== CRIP1 Cysteine-rich protein 1, Salmo salar [B9EPY4] ==

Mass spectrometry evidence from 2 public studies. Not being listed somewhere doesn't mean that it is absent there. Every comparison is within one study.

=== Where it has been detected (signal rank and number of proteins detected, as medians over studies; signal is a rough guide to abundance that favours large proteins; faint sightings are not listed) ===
* skin mucus; no. 150 of 860 (1 study)
* pituitary gland; no. 2300 of 9400 (1 study)
* medulla oblongata; no. 3600 of 9100 (1 study)
* telencephalon; no. 5000 of 9700 (1 study)
* optic tectum; no. 5300 of 9400 (1 study)
* cerebellum; no. 6100 of 9300 (1 study)